# CD63 antigen (CD63), Canis lupus

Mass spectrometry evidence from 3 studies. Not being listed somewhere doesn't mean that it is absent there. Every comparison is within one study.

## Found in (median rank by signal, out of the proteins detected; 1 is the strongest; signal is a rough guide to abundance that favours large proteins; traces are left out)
- endothelial colony-forming cells	no. 810 of 7200 (1 study)

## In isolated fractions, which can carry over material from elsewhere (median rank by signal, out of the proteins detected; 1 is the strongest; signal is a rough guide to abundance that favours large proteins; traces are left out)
- MDCK cells, extracellular vesicles	no. 160 of 780 (1 study)
- dog uterine stromal cells, extracellular vesicles	no. 320 of 2200 (1 study)